== Co-purifying proteins of C-terminally truncated versus wild-type FLAG-perilipin 5 in human AC16 cardiomyocyte-derived cells ==

Perilipin 5 (PLIN5) links lipid droplets to mitochondria through a C-terminal Leu-Asp-Phe motif at residues 461–463. Deleting this motif disrupts the coupling but not PLIN5's control of the lipase ATGL. Contrary to the usual view that this tethering channels fatty acids into mitochondria, the study found the coupling largely dispensable for fatty acid oxidation, though it raised mitochondrial respiratory capacity. FLAG-tagged wild-type or truncated PLIN5 was stably expressed in human AC16 cardiomyocyte-derived cells and pulled down with anti-FLAG beads. Comparing what co-purifies with each bait shows which associations depend on the mitochondrial tethering motif.

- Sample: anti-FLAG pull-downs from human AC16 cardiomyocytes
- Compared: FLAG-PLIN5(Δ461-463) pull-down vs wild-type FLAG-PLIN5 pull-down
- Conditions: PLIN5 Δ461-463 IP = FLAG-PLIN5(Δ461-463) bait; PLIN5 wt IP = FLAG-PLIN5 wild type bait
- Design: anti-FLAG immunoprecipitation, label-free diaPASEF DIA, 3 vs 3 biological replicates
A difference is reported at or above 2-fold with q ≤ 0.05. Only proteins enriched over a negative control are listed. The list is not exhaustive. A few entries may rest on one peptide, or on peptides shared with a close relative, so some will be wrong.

Of 3446 proteins tested, 51 were higher and 53 lower in “PLIN5 Δ461-463 IP” than in “PLIN5 wt IP”.

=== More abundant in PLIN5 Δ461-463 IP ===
- Tropomyosin beta chain (TPM2)  4.3×
- Serine/arginine-rich splicing factor 2 (SRSF2)  4.1×
- Large ribosomal subunit protein uL29m (MRPL47)  3.9×
- Syndecan-2 (SDC2)  3.8×
- SAFB-like transcription modulator (SLTM)  3.5×
- Syndecan-4 (SDC4)  3.5×
- NK-tumor recognition protein (NKTR)  3.5×
- Fragile X messenger ribonucleoprotein 1 (FMR1)  3.4×
- Unconventional myosin-Ic (MYO1C)  3.3×
- Histone H1.4 (H1-4)  3.3×
- Transformer-2 protein homolog alpha (TRA2A)  3.2×
- Serine/arginine repetitive matrix protein 2 (SRRM2)  3.2×
- RNA-binding protein FXR1 (FXR1)  3.1×
- RNA-binding protein FXR2 (FXR2)  3.1×
- Ribosomal protein uL30-like (RPL7L1)  3×
- KH domain-containing, RNA-binding, signal transduction-associated protein 3 (KHDRBS3)  3×
- Serine/arginine-rich splicing factor 9 (SRSF9)  3×
- WW domain-binding protein 11 (WBP11)  2.9×
- Protein mago nashi homolog 2 (MAGOHB)  2.8×
- Tropomyosin alpha-1 chain (TPM1)  2.8×
- Myosin-10 (MYH10)  2.7×
- Unconventional myosin-Ib (MYO1B)  2.7×
- Serine/arginine-rich splicing factor 7 (SRSF7)  2.6×
- Serine/arginine-rich splicing factor 1 (SRSF1)  2.6×
- Transformer-2 protein homolog beta (TRA2B)  2.5×
- Golgin subfamily A member 3 (GOLGA3)  2.5×
- Small ribosomal subunit protein bS16m (MRPS16)  2.4×
- Chromobox protein homolog 8 (CBX8)  2.4×
- Polycomb group RING finger protein 6 (PCGF6)  2.4×
- Tropomyosin alpha-4 chain (TPM4)  2.4×
- Histone H1.2 (H1-2)  2.4×
- Tropomyosin alpha-3 chain (TPM3)  2.3×
- Dual specificity protein kinase CLK3 (CLK3)  2.3×
- Neugrin (NGRN)  2.3×
- Large ribosomal subunit protein eL18 (RPL18)  2.3×
- Small ribosomal subunit protein eS26 (RPS26)  2.2×
- E3 ubiquitin-protein ligase Hakai (CBLL1)  2.2×
- Serine/arginine-rich splicing factor 4 (SRSF4)  2.2×
- Myosin-9 (MYH9)  2.2×
- Vimentin (VIM)  2.2×
- Leucine-rich repeat flightless-interacting protein 2 (LRRFIP2)  2.2×
- Coiled-coil domain-containing protein 9 (CCDC9)  2.2×
- Serine/arginine-rich splicing factor 6 (SRSF6)  2.2×
- Interferon-induced, double-stranded RNA-activated protein kinase (EIF2AK2)  2.1×
- Apoptotic chromatin condensation inducer in the nucleus (ACIN1)  2.1×
- Microtubule-associated protein 1 light chain 3 beta 2 (MAP1LC3B2)  2.1×
- Actin-related protein 2/3 complex subunit 5-like protein (ARPC5L)  2.1×
- Heterogeneous nuclear ribonucleoproteins C1/C2 (HNRNPC)  2×
- Myosin regulatory light chain 12B (MYL12B)  2×
- Caveolae-associated protein 1 (CAVIN1)  2×
- Insulin-like growth factor 2 mRNA-binding protein 1 (IGF2BP1)  2×

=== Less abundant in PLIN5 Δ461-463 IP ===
- Transcription elongation factor A protein 1 (TCEA1)  4×
- Transducin beta-like protein 2 (TBL2)  3×
- Protein wntless homolog (WLS)  2.9×
- Outer kinetochore KNL1 complex subunit ZWINT (ZWINT)  2.9×
- eIF5-mimic protein 2 (BZW1)  2.8×
- BLOC-2 complex member HPS6 (HPS6)  2.7×
- BAG family molecular chaperone regulator 2 (BAG2)  2.7×
- Ras GTPase-activating-like protein IQGAP3 (IQGAP3)  2.7×
- Glucose-6-phosphate exchanger SLC37A4 (SLC37A4)  2.7×
- Multifunctional protein CAD (CAD)  2.6×
- PCI domain-containing protein 2 (PCID2)  2.6×
- Nucleoporin NDC1 (NDC1)  2.5×
- Peroxisomal membrane protein 11B (PEX11B)  2.5×
- Peptidyl-prolyl cis-trans isomerase FKBP8 (FKBP8)  2.5×
- Protein THEM6 (THEM6)  2.4×
- Transmembrane protein 11, mitochondrial (TMEM11)  2.4×
- Electrogenic aspartate/glutamate antiporter SLC25A12, mitochondrial (SLC25A12)  2.4×
- ATP-binding cassette sub-family F member 3 (ABCF3)  2.3×
- Protein spinster homolog 1 (SPNS1)  2.3×
- Choline/ethanolaminephosphotransferase 1 (CEPT1)  2.3×
- ER lumen protein-retaining receptor 1 (KDELR1)  2.3×
- ADP/ATP translocase 1 (SLC25A4)  2.3×
- Dolichyl pyrophosphate Glc1Man9GlcNAc2 alpha-1,3-glucosyltransferase (ALG8)  2.3×
- Programmed cell death protein 2 (PDCD2)  2.2×
- BAG family molecular chaperone regulator 5 (BAG5)  2.2×
- Electrogenic aspartate/glutamate antiporter SLC25A13, mitochondrial (SLC25A13)  2.2×
- Exostosin-like 2 (EXTL2)  2.2×
- Ethanolaminephosphotransferase 1 (SELENOI)  2.2×
- Non-selective voltage-gated ion channel VDAC2 (VDAC2)  2.2×
- Tubulin alpha-1B chain (TUBA1B)  2.2×
- KN motif and ankyrin repeat domain-containing protein 2 (KANK2)  2.2×
- Transmembrane emp24 domain-containing protein 1 (TMED1)  2.2×
- RAF proto-oncogene serine/threonine-protein kinase (RAF1)  2.2×
- Retinol dehydrogenase 14 (RDH14)  2.1×
- PDZ and LIM domain protein 7 (PDLIM7)  2.1×
- Syntaxin-12 (STX12)  2.1×
- UbiA prenyltransferase domain-containing protein 1 (UBIAD1)  2.1×
- TraB domain-containing protein (TRABD)  2.1×
- Long-chain fatty acid transport protein 4 (SLC27A4)  2.1×
- Solute carrier family 25 member 3 (SLC25A3)  2.1×
- Complex I assembly factor TIMMDC1, mitochondrial (TIMMDC1)  2.1×
- Etoposide-induced protein 2.4 homolog (EI24)  2.1×
- Cytochrome b-245 chaperone 1 (CYBC1)  2.1×
- CDP-diacylglycerol--inositol 3-phosphatidyltransferase (CDIPT)  2.1×
- Diacylglycerol O-acyltransferase 1 (DGAT1)  2.1×
- Fatty acyl-CoA reductase 1 (FAR1)  2×
- CTD nuclear envelope phosphatase 1 (CTDNEP1)  2×
- Cytochrome b-c1 complex subunit 2, mitochondrial (UQCRC2)  2×
- Phosphorylase b kinase regulatory subunit alpha, liver isoform (PHKA2)  2×
- Adhesion G protein-coupled receptor E5 (ADGRE5)  2×
- Very-long-chain enoyl-CoA reductase (TECR)  2×
- HIG1 domain family member 1A, mitochondrial (HIGD1A)  2×
- Anoctamin-10 (ANO10)  2×

Several mitochondrial membrane proteins co-purify less with the truncated bait, including VDAC2, the ADP/ATP translocase SLC25A4, the aspartate/glutamate carriers SLC25A12 and SLC25A13, TMEM11, FKBP8 and the complex I assembly factor TIMMDC1. Some ER membrane proteins such as KDELR1, CEPT1 and SELENOI are also lower, so the loss is not confined to mitochondria. Proteins gained with the truncated bait are mostly splicing factors, RNA-binding proteins, histone H1.4 and cytoskeletal proteins, which may reflect nonspecific binding rather than new partners.